PITRM1 (Pitrilysin metallopeptidase 1) in Chlorocebus sabaeus

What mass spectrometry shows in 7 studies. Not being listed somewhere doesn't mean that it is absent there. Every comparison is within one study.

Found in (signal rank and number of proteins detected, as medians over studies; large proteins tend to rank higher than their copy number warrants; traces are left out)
* Vero E6 cells | no. 340 of 5100 (2 studies, 290 to 390)
* Vero E6 cells (Chlorocebus sabaeus with Severe acute respiratory syndrome coronavirus 2) | no. 390 of 2900 (6 studies, 310 to 570)
* COS-7 cells | no. 1200 of 7900 (1 study)